# Plasmepsin II (PMII), Plasmodium falciparum

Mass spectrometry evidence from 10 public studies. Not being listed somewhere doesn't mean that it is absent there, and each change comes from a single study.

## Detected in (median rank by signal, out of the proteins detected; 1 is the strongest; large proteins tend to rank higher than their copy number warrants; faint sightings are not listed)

- asexual blood stage (Plasmodium falciparum with Homo sapiens)	#160 of 5900 (1 study)
- cultured cells	#180 of 3500 (3 studies, 140 to 220)
- gametocytes	#240 of 3300 (2 studies, 140 to 340)
- stage V gametocytes	#270 of 2300 (1 study)
- ookinetes	#400 of 1400 (1 study)

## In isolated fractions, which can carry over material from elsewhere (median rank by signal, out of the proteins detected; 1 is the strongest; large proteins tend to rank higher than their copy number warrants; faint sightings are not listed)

- gametocytes, 35-45% sucrose fraction	#250 of 1700 (1 study)
- gametocytes, 45-60% sucrose fraction	#260 of 1700 (1 study)
- gametocytes, 25-35% sucrose fraction	#270 of 1600 (1 study)

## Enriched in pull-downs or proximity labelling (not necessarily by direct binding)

- streptavidin pull-downs from Plasmodium falciparum 3D7 blood-stage parasites expressing 2xFKBP-PfVAP and FRB-miniTurbo; rapalog-induced miniTurbo recruitment to PfVAP vs no rapalog: 2.4-fold (n=3)
- probe pull-downs from saponin-freed Plasmodium falciparum 3D7 blood-stage parasites; probe 1590 pull-down vs DMSO control: 15-fold (n=3)
- probe pull-downs from saponin-freed Plasmodium falciparum 3D7 blood-stage parasites; probe 1591 pull-down vs DMSO control: 8.9-fold (n=3)